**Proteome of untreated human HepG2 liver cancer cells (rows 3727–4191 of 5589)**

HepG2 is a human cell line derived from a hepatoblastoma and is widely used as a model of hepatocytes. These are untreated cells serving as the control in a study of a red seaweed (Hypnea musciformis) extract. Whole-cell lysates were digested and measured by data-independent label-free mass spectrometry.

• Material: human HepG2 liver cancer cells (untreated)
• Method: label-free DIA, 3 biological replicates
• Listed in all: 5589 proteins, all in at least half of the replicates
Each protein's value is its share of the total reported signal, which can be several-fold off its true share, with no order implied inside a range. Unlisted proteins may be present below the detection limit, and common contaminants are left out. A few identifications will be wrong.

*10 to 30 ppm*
• AASDHPPT L-aminoadipate-semialdehyde dehydrogenase-phosphopantetheinyl transferase
• ABHD17B Alpha/beta hydrolase domain-containing protein 17B
• ABLIM1 Actin-binding LIM protein 1
• ACAD10 Acyl-CoA dehydrogenase family member 10
• ACAD8 Isobutyryl-CoA dehydrogenase, mitochondrial
• ACBD5 Acyl-CoA-binding domain-containing protein 5
• AGPAT1 1-acyl-sn-glycerol-3-phosphate acyltransferase alpha
• AGTRAP Type-1 angiotensin II receptor-associated protein
• AHCYL2 Adenosylhomocysteinase 3
• AIDA Axin interactor, dorsalization-associated protein
• AKAP17A A-kinase anchor protein 17A
• ALG8 Dolichyl pyrophosphate Glc1Man9GlcNAc2 alpha-1,3-glucosyltransferase
• ALKBH7 Alpha-ketoglutarate-dependent dioxygenase alkB homolog 7, mitochondrial
• ANO10 Anoctamin-10
• ANXA3 Annexin A3
• APBB2 Amyloid beta precursor protein binding family B member 2
• APIP Methylthioribulose-1-phosphate dehydratase
• APOBEC3C DNA dC->dU-editing enzyme APOBEC-3C
• ARAF Serine/threonine-protein kinase A-Raf
• ARHGAP12 Rho GTPase-activating protein 12
• ARHGAP35 Rho GTPase-activating protein 35
• ARHGEF10L Rho guanine nucleotide exchange factor 10-like protein
• ARHGEF2 Rho guanine nucleotide exchange factor 2
• ARID1A AT-rich interactive domain-containing protein 1A
• ARID1B AT-rich interactive domain-containing protein 1B
• ARMC10 Armadillo repeat-containing protein 10
• ARRB2 Beta-arrestin-2
• AS3MT Arsenite methyltransferase
• ASF1A Histone chaperone ASF1A
• ASL Argininosuccinate lyase
• ATOX1 Copper transport protein ATOX1
• ATP11A Phospholipid-transporting ATPase IH
• ATP5MK ATP synthase F(0) complex subunit k, mitochondrial
• ATRX Transcriptional regulator ATRX
• AVL9 Late secretory pathway protein AVL9 homolog
• B3GALT6 Beta-1,3-galactosyltransferase 6
• BABAM1 BRISC and BRCA1-A complex member 1
• BECN1 Beclin-1
• BOK Bcl-2-related ovarian killer protein
• BPNT2 Golgi-resident adenosine 3',5'-bisphosphate 3'-phosphatase
• BRD8 Bromodomain-containing protein 8
• BTAF1 TATA-binding protein-associated factor 172
• BUD31 Protein BUD31 homolog
• C6orf47 Uncharacterized protein C6orf47
• C8orf33 UPF0488 protein C8orf33
• CAAP1 Caspase activity and apoptosis inhibitor 1
• CAB39 Calcium-binding protein 39
• CAPN7 Calpain-7
• CASP8 Caspase-8
• CBR4 3-oxoacyl-[acyl-carrier-protein] reductase
• CBX4 E3 SUMO-protein ligase CBX4
• CCDC25 Coiled-coil domain-containing protein 25
• CCDC43 Coiled-coil domain-containing protein 43
• CCN2 CCN family member 2
• CCNH Cyclin-H
• CCNY Cyclin-Y
• CDC34 Ubiquitin-conjugating enzyme E2 R1
• CDC45 Cell division control protein 45 homolog
• CDIP1 Cell death-inducing p53-target protein 1
• CDK5 Cyclin-dependent kinase 5
• CDK7 Cyclin-dependent kinase 7
• CDK8/CDK19 Cyclin-dependent kinase 8
• CDYL Chromodomain Y-like protein
• CENPF Centromere protein F
• CHAF1A Chromatin assembly factor 1 subunit A
• CHD2 Chromodomain-helicase-DNA-binding protein 2
• CHD8 Chromodomain-helicase-DNA-binding protein 8
• CHM Rab proteins geranylgeranyltransferase component A 1
• CHPF Chondroitin sulfate synthase 2
• CHST14 Carbohydrate sulfotransferase 14
• CIP2A Protein CIP2A
• CISD2 CDGSH iron-sulfur domain-containing protein 2
• CKAP2 Cytoskeleton-associated protein 2
• CKS1B Cyclin-dependent kinases regulatory subunit 1
• CLASP2 CLIP-associating protein 2
• CLTA Clathrin light chain A
• CNOT11 CCR4-NOT transcription complex subunit 11
• COG5 Conserved oligomeric Golgi complex subunit 5
• COG6 Conserved oligomeric Golgi complex subunit 6
• COG8 Conserved oligomeric Golgi complex subunit 8
• COMMD4 COMM domain-containing protein 4
• COPS8 COP9 signalosome complex subunit 8
• COX17 Cytochrome c oxidase copper chaperone
• COX7A2L Cytochrome c oxidase subunit 7A2-like, mitochondrial
• CTNNAL1 Alpha-catulin
• CUL5 Cullin-5
• CWC25 Pre-mRNA-splicing factor CWC25 homolog
• CYFIP1 Cytoplasmic FMR1-interacting protein 1
• CYP1A1 Cytochrome P450 1A1
• CYP4F12 Cytochrome P450 4F12
• DCAF1 DDB1- and CUL4-associated factor 1
• DDAH2 Putative hydrolase DDAH2
• DDX3Y ATP-dependent RNA helicase DDX3Y
• DEF6 Differentially expressed in FDCP 6 homolog
• DGUOK Deoxyguanosine kinase, mitochondrial
• DHRS3 Short-chain dehydrogenase/reductase 3
• DHRS4 Dehydrogenase/reductase SDR family member 4
• DHX35 Probable ATP-dependent RNA helicase DHX35
• DHX36 ATP-dependent DNA/RNA helicase DHX36
• DIAPH2 Protein diaphanous homolog 2
• DICER1 Endoribonuclease Dicer
• DIS3L2 DIS3-like exonuclease 2
• DMTN Dematin
• DNAJB12 DnaJ homolog subfamily B member 12
• DNAJC13 DnaJ homolog subfamily C member 13
• DNAJC16 DnaJ homolog subfamily C member 16
• DNASE2 Deoxyribonuclease-2-alpha
• DPAGT1 UDP-N-acetylglucosamine--dolichyl-phosphate N-acetylglucosaminephosphotransferase
• DVL2 Segment polarity protein dishevelled homolog DVL-2
• EEF2K Eukaryotic elongation factor 2 kinase
• EGLN1 Egl nine homolog 1
• ELOC Elongin-C
• ENO3 Beta-enolase
• ENPP3 Ectonucleotide pyrophosphatase/phosphodiesterase family member 3
• ENSEMBL:ENSBTAP00000018229
• EPB41L4B Band 4.1-like protein 4B
• EPHX2 Bifunctional epoxide hydrolase 2
• ERBB2 Receptor tyrosine-protein kinase erbB-2
• ERGIC2 Endoplasmic reticulum-Golgi intermediate compartment protein 2
• EXOC1 Exocyst complex component 1
• EXOC2 Exocyst complex component 2
• EXOC5 Exocyst complex component 5
• EXOG Nuclease EXOG, mitochondrial
• EXOSC4 Exosome complex component RRP41
• EXT2 Exostosin-2
• FAM114A1 Protein NOXP20
• FAS Tumor necrosis factor receptor superfamily member 6
• FBLN1 Fibulin-1
• FBXL6 F-box/LRR-repeat protein 6
• FHIT Bis(5'-adenosyl)-triphosphatase
• FNBP4 Formin-binding protein 4
• FOXA2 Hepatocyte nuclear factor 3-beta
• FOXP4 Forkhead box protein P4
• FRAS1 Extracellular matrix organizing protein FRAS1
• FSAF1 40S small subunit processome assembly factor 1
• FTO Alpha-ketoglutarate-dependent dioxygenase FTO
• FUT8 Alpha-(1,6)-fucosyltransferase
• FXR2 RNA-binding protein FXR2
• GAK Cyclin-G-associated kinase
• GALNT4 Polypeptide N-acetylgalactosaminyltransferase 4
• GALNT6 Polypeptide N-acetylgalactosaminyltransferase 6
• GATAD2B Transcriptional repressor p66-beta
• GEMIN4 Gem-associated protein 4
• GFM2 Ribosome-releasing factor 2, mitochondrial
• GINM1 Glycoprotein integral membrane protein 1
• GJB1 Gap junction beta-1 protein
• GLTPD2 Glycolipid transfer protein domain-containing protein 2
• GNAI1 Guanine nucleotide-binding protein G(i) subunit alpha-1
• GPC1 Glypican-1
• GSDME Gasdermin-E
• GSTM2 Glutathione S-transferase Mu 2
• GTF2H1 General transcription factor IIH subunit 1
• HEATR5A HEAT repeat-containing protein 5A
• HEATR5B HEAT repeat-containing protein 5B
• HELLS Lymphoid-specific helicase
• HERPUD1 Homocysteine-responsive endoplasmic reticulum-resident ubiquitin-like domain member 1 protein
• HIF1AN Hypoxia-inducible factor 1-alpha inhibitor
• HLTF Helicase-like transcription factor
• HMBS Porphobilinogen deaminase
• HRAS GTPase HRas
• HSPA13 Heat shock 70 kDa protein 13
• HSPA14 Heat shock 70 kDa protein 14
• HSPBP1 Hsp70-binding protein 1
• IK Protein Red
• IKBKB Inhibitor of nuclear factor kappa-B kinase subunit beta
• IL32 Interleukin-32
• IMPA2 Inositol monophosphatase 2
• INTS10 Integrator complex subunit 10
• INTS13 Integrator complex subunit 13
• INTS2 Integrator complex subunit 2
• INTS9 Integrator complex subunit 9
• IPO11 Importin-11
• IREB2 Iron-responsive element-binding protein 2
• ISG15 Ubiquitin-like protein ISG15
• IST1 IST1 homolog
• ITGB4 Integrin beta-4
• ITGB5 Integrin beta-5
• JAM3 Junctional adhesion molecule C
• JPT1 Jupiter microtubule associated homolog 1
• KAT7 Histone acetyltransferase KAT7
• KDM3B Lysine-specific demethylase 3B
• KIAA1217 Sickle tail protein homolog
• KIDINS220 Kinase D-interacting substrate of 220 kDa
• KIF2A Kinesin-like protein KIF2A
• KIF2C Kinesin-like protein KIF2C
• KNTC1 Kinetochore-associated protein 1
• KRAS GTPase KRas
• LBR Delta(14)-sterol reductase LBR
• LCMT1 Leucine carboxyl methyltransferase 1
• LDLR Low-density lipoprotein receptor
• LEMD3 Inner nuclear membrane protein Man1
• LEO1 RNA polymerase-associated protein LEO1
• LGALS3 Galectin-3
• LGALS9 Galectin-9
• LRRC41 Leucine-rich repeat-containing protein 41
• LYPLAL1 Lysophospholipase-like protein 1
• LYRM4 LYR motif-containing protein 4
• MAEA E3 ubiquitin-protein transferase MAEA
• MAP2K4 Dual specificity mitogen-activated protein kinase kinase 4
• MARK2 Serine/threonine-protein kinase MARK2
• MATN3 Matrilin-3
• MBNL1 Muscleblind-like protein 1
• MCM3AP Germinal-center associated nuclear protein
• MCOLN1 Mucolipin-1
• MECP2 Methyl-CpG-binding protein 2
• MED1 Mediator of RNA polymerase II transcription subunit 1
• MED23 Mediator of RNA polymerase II transcription subunit 23
• MED25 Mediator of RNA polymerase II transcription subunit 25
• METTL13 eEF1A lysine and N-terminal methyltransferase
• METTL14 N(6)-adenosine-methyltransferase non-catalytic subunit METTL14
• METTL15 12S rRNA N(4)-cytidine methyltransferase METTL15
• MFGE8 Lactadherin
• MGA MAX gene-associated protein
• MGAT5 Alpha-1,6-mannosylglycoprotein 6-beta-N-acetylglucosaminyltransferase A
• MIEN1 Migration and invasion enhancer 1
• MLF2 Myeloid leukemia factor 2
• MOCS3 Adenylyltransferase and sulfurtransferase MOCS3
• MORF4L2 Mortality factor 4-like protein 2
• MROH1 Maestro heat-like repeat-containing protein family member 1
• MRS2 Magnesium transporter MRS2 homolog, mitochondrial
• MT-ND2 NADH-ubiquinone oxidoreductase chain 2
• MTA3 Metastasis-associated protein MTA3
• MTARC2 Mitochondrial amidoxime reducing component 2
• MTFP1 Mitochondrial fission process protein 1
• MTFR1L Mitochondrial fission regulator 1-like
• MTHFSD Methenyltetrahydrofolate synthase domain-containing protein
• MTM1 Myotubularin
• MTMR12 Myotubularin-related protein 12
• MTO1 5-taurinomethyluridine-[tRNA] synthase subunit MTO1, mitochondrial
• MVB12B Multivesicular body subunit 12B
• MXRA8 Matrix remodeling-associated protein 8
• MYEF2 Myelin expression factor 2
• MYH11 Myosin-11
• MYO19 Unconventional myosin-XIX
• MYO5C Unconventional myosin-Vc
• NAA16/NAA15 N-alpha-acetyltransferase 16, NatA auxiliary subunit
• NAA35 N-alpha-acetyltransferase 35, NatC auxiliary subunit
• NAGK N-acetyl-D-glucosamine kinase
• NCAPD3 Condensin-2 complex subunit D3
• NCOR1 Nuclear receptor corepressor 1
• NDUFA5 NADH dehydrogenase [ubiquinone] 1 alpha subcomplex subunit 5
• NDUFAF1 Complex I intermediate-associated protein 30, mitochondrial
• NDUFAF4 NADH dehydrogenase [ubiquinone] 1 alpha subcomplex assembly factor 4
• NDUFAF5 Arginine-hydroxylase NDUFAF5, mitochondrial
• NDUFS6 NADH dehydrogenase [ubiquinone] iron-sulfur protein 6, mitochondrial
• NF1 Neurofibromin
• NIT1 Deaminated glutathione amidase
• NKIRAS2 NF-kappa-B inhibitor-interacting Ras-like protein 2
• NLRX1 NLR family member X1
• NME6 Nucleoside diphosphate kinase 6
• NOB1 RNA-binding protein NOB1
• NOL8 Nucleolar protein 8
• NOP10 H/ACA ribonucleoprotein complex subunit 3
• NRBP1 Nuclear receptor-binding protein
• NRP1 Neuropilin-1
• NSUN4 5-cytosine rRNA methyltransferase NSUN4
• NTMT1 N-terminal Xaa-Pro-Lys N-methyltransferase 1
• NUDCD3 NudC domain-containing protein 3
• NUDT1 Oxidized purine nucleoside triphosphate hydrolase
• OCLN Occludin
• OCRL Inositol polyphosphate 5-phosphatase OCRL
• ORC2 Origin recognition complex subunit 2
• ORC5 Origin recognition complex subunit 5
• ORM2 Alpha-1-acid glycoprotein 2
• OTULIN Ubiquitin thioesterase otulin
• PAK4 Serine/threonine-protein kinase PAK 4
• PALMD Palmdelphin
• PALS2 Protein PALS2
• PANK2 Pantothenate kinase 2, mitochondrial
• PANK4 4'-phosphopantetheine phosphatase
• PATL1 Protein PAT1 homolog 1
• PBDC1 Protein PBDC1
• PCBP4 Poly(rC)-binding protein 4
• PCF11 Pre-mRNA cleavage complex 2 protein Pcf11
• PCTP Phosphatidylcholine transfer protein
• PDE3B cGMP-inhibited 3',5'-cyclic phosphodiesterase 3B
• PDK3 [Pyruvate dehydrogenase (acetyl-transferring)] kinase isozyme 3, mitochondrial
• PGK2 Phosphoglycerate kinase 2
• PGLS 6-phosphogluconolactonase
• PHF10 PHD finger protein 10
• PHF8 Histone lysine demethylase PHF8
• PHIP PH-interacting protein
• PHRF1 PHD and RING finger domain-containing protein 1
• PI4KA Phosphatidylinositol 4-kinase alpha
• PIK3R4 Phosphoinositide 3-kinase regulatory subunit 4
• PKP4 Plakophilin-4
• PLA2G12B Group XIIB secretory phospholipase A2-like protein
• PLCD1 1-phosphatidylinositol 4,5-bisphosphate phosphodiesterase delta-1
• PLGRKT Plasminogen receptor (KT)
• PLSCR1 Phospholipid scramblase 1
• PLXNA1 Plexin-A1
• POLA1 DNA polymerase alpha catalytic subunit
• POLG2 DNA polymerase subunit gamma-2
• POLR3B DNA-directed RNA polymerase III subunit RPC2
• POM121 Nuclear envelope pore membrane protein POM 121
• PPFIBP2 Liprin-beta-2
• PPIP5K2 Inositol hexakisphosphate and diphosphoinositol-pentakisphosphate kinase 2
• PPM1F Protein phosphatase 1F
• PPP1R9B Neurabin-2
• PPP2R5A Serine/threonine-protein phosphatase 2A 56 kDa regulatory subunit alpha isoform
• PPP2R5E Serine/threonine-protein phosphatase 2A 56 kDa regulatory subunit epsilon isoform
• PPP4R1 Serine/threonine-protein phosphatase 4 regulatory subunit 1
• PPP4R3A Serine/threonine-protein phosphatase 4 regulatory subunit 3A
• PPP4R3B/PPP4R3A Serine/threonine-protein phosphatase 4 regulatory subunit 3B
• PRIM1 DNA primase small subunit
• PRKAG1 5'-AMP-activated protein kinase subunit gamma-1
• PRKCD Protein kinase C delta type
• PRPF38B Pre-mRNA-splicing factor 38B
• PRPSAP2 Phosphoribosyl pyrophosphate synthase-associated protein 2
• PTCD1 Pentatricopeptide repeat-containing protein 1, mitochondrial
• PTGR3 Prostaglandin reductase 3
• PTOV1 Prostate tumor-overexpressed gene 1 protein
• PTRH1 Peptidyl-tRNA hydrolase
• PTRHD1 Putative peptidyl-tRNA hydrolase PTRHD1
• PURB Transcriptional regulator protein Pur-beta
• PUS10 tRNA pseudouridine synthase Pus10
• PVR Poliovirus receptor
• Q6ZSR9 Uncharacterized protein FLJ45252
• QRSL1 Glutamyl-tRNA(Gln) amidotransferase subunit A, mitochondrial
• RAB12 Ras-related protein Rab-12
• RAB3D Ras-related protein Rab-3D
• RAB8B Ras-related protein Rab-8B
• RABGAP1 Rab GTPase-activating protein 1
• RABGGTB Geranylgeranyl transferase type-2 subunit beta
• RACGAP1 Rac GTPase-activating protein 1
• RALGAPA1 Ral GTPase-activating protein subunit alpha-1
• RALGAPB Ral GTPase-activating protein subunit beta
• RASSF4 Ras association domain-containing protein 4
• RBM27 RNA-binding protein 27
• RBM47 RNA-binding protein 47
• RCOR1 REST corepressor 1
• RFT1 Man(5)GlcNAc(2)-PP-dolichol translocation protein RFT1
• RGN Regucalcin
• RIOX2 Ribosomal oxygenase 2
• RNASEH2A Ribonuclease H2 subunit A
• RNF31 E3 ubiquitin-protein ligase RNF31
• RNMT mRNA cap guanine-N(7) methyltransferase
• RP2 Protein XRP2
• RPUSD2 Pseudouridylate synthase RPUSD2
• RRAGB/RRAGA Ras-related GTP-binding protein B
• RRAGC Ras-related GTP-binding protein C
• RRM2B Ribonucleoside-diphosphate reductase subunit M2 B
• RSAD1 Radical S-adenosyl methionine domain-containing protein 1, mitochondrial
• RSPRY1 RING finger and SPRY domain-containing protein 1
• SAA4 Serum amyloid A-4 protein
• SAAL1 Protein SAAL1
• SBNO1 Protein strawberry notch homolog 1
• SCLY Selenocysteine lyase
• SCML2 Sex comb on midleg-like protein 2
• SELENOI Ethanolaminephosphotransferase 1
• SERPINA6 Corticosteroid-binding globulin
• SERPINE1 Plasminogen activator inhibitor 1
• SH2D4A SH2 domain-containing protein 4A
• SH3BGRL2 SH3 domain-binding glutamic acid-rich-like protein 2
• SH3BP4 SH3 domain-binding protein 4
• SHC1 SHC-transforming protein 1
• SHPRH E3 ubiquitin-protein ligase SHPRH
• SIRPA Tyrosine-protein phosphatase non-receptor type substrate 1
• SLC13A5 Na(+)/citrate cotransporter
• SLC20A2 Sodium-dependent phosphate transporter 2
• SLC30A10 Calcium/manganese antiporter SLC30A10
• SLC30A9 Proton-coupled zinc antiporter SLC30A9, mitochondrial
• SLC38A1 Sodium-coupled neutral amino acid symporter 1
• SLC38A9 Neutral amino acid transporter 9
• SLC39A6 Zinc transporter ZIP6
• SLC5A6 Sodium-dependent multivitamin transporter
• SLC9A6 Sodium/hydrogen exchanger 6
• SLMAP Sarcolemmal membrane-associated protein
• SMAD1/SMAD5 Mothers against decapentaplegic homolog 1
• SMAP2 Stromal membrane-associated protein 2
• SMC5 Structural maintenance of chromosomes protein 5
• SMG1 Serine/threonine-protein kinase SMG1
• SMIM7 Small integral membrane protein 7
• SMNDC1 Survival of motor neuron-related-splicing factor 30
• SNIP1 Smad nuclear-interacting protein 1
• SNX27 Sorting nexin-27
• SNX8 Sorting nexin-8
• SORBS1 Sorbin and SH3 domain-containing protein 1
• SPATC1L Speriolin-like protein
• SPRYD7 SPRY domain-containing protein 7
• SRCAP Helicase SRCAP
• SRXN1 Sulfiredoxin-1
• STAM2 Signal transducing adapter molecule 2
• STK4/STK3 Serine/threonine-protein kinase 4
• STUB1 E3 ubiquitin-protein ligase CHIP
• STX16 Syntaxin-16
• STX6 Syntaxin-6
• STXBP4 Syntaxin-binding protein 4
• SUDS3 Sin3 histone deacetylase corepressor complex component SDS3
• SUSD2 Sushi domain-containing protein 2
• SVIL Supervillin
• SWAP70 Switch-associated protein 70
• SYNE2 Nesprin-2
• SYNE3 Nesprin-3
• TAF4 Transcription initiation factor TFIID subunit 4
• TAF5 Transcription initiation factor TFIID subunit 5
• TANC1 Protein TANC1
• TARBP2 RISC-loading complex subunit TARBP2
• TBC1D17 TBC1 domain family member 17
• TBC1D23 TBC1 domain family member 23
• TBC1D5 TBC1 domain family member 5
• TBCE Tubulin-specific chaperone E
• TCAF1 TRPM8 channel-associated factor 1
• TDP2 Tyrosyl-DNA phosphodiesterase 2
• TEFM Transcription elongation factor, mitochondrial
• TELO2 Telomere length regulation protein TEL2 homolog
• TGFBR3 Transforming growth factor beta receptor type 3
• THADA tRNA (32-2'-O)-methyltransferase regulator THADA
• THOC7 THO complex subunit 7
• TIA1 Cytotoxic granule associated RNA binding protein TIA1
• TIMMDC1 Complex I assembly factor TIMMDC1, mitochondrial
• TM2D3 TM2 domain-containing protein 3
• TMEM101 Transmembrane protein 101
• TMEM104 Transmembrane protein 104
• TMEM135 Transmembrane protein 135
• TMEM161A Transmembrane protein 161A
• TMEM259 Membralin
• TMEM41A Transmembrane protein 41A
• TMEM63B Mechanosensitive cation channel TMEM63B
• TMF1 TATA element modulatory factor
• TMT1B Thiol S-methyltransferase TMT1B
• TMUB2 Transmembrane and ubiquitin-like domain-containing protein 2
• TNFRSF19 Tumor necrosis factor receptor superfamily member 19
• TNPO2 Transportin-2
• TOR1AIP2 Torsin-1A-interacting protein 2
• TRABD TraB domain-containing protein
• TRAF2 TNF receptor-associated factor 2
• TRAPPC1 Trafficking protein particle complex subunit 1
• TRAPPC11 Trafficking protein particle complex subunit 11
• TRIOBP TRIO and F-actin-binding protein
• TRIR Telomerase RNA component interacting RNase
• TRMT6 tRNA (adenine(58)-N(1))-methyltransferase non-catalytic subunit TRM6
• TRNT1 CCA tRNA nucleotidyltransferase 1, mitochondrial
• TRPC4AP Short transient receptor potential channel 4-associated protein
• TRUB1 Pseudouridylate synthase TRUB1
• TSG101 Tumor susceptibility gene 101 protein
• TYW3 tRNA wybutosine-synthesizing protein 3 homolog
• UBE2E1/UBE2E3 Ubiquitin-conjugating enzyme E2 E1
• UBE2T Ubiquitin-conjugating enzyme E2 T
• UBE4B Ubiquitin conjugation factor E4 B
• UBR3 E3 ubiquitin-protein ligase UBR3
• UBR5 E3 ubiquitin-protein ligase UBR5
• UHRF1 E3 ubiquitin-protein ligase UHRF1
• UNC119B Protein unc-119 homolog B
• UPF3A Regulator of nonsense transcripts 3A
• USP15 Ubiquitin carboxyl-terminal hydrolase 15
• USP19 Ubiquitin carboxyl-terminal hydrolase 19
• USP3 Ubiquitin carboxyl-terminal hydrolase 3
• VMA12 Vacuolar ATPase assembly protein VMA12
• VPS16 Vacuolar protein sorting-associated protein 16 homolog
• VPS33A Vacuolar protein sorting-associated protein 33A
• WAPL Wings apart-like protein homolog
• WASHC5 WASH complex subunit 5
• WDR11 WD repeat-containing protein 11
• WDR6 tRNA (34-2'-O)-methyltransferase regulator WDR6
• XPNPEP1 Xaa-Pro aminopeptidase 1
• YES1 Tyrosine-protein kinase Yes
• YIPF3 Protein YIPF3
• YIPF4 Protein YIPF4
• YJU2 Splicing factor YJU2
• ZC3HC1 Zinc finger C3HC-type protein 1
• ZDHHC20 Palmitoyltransferase ZDHHC20
• ZNF516 Zinc finger protein 516
• ZNF787 Zinc finger protein 787
• ZNF830 Zinc finger protein 830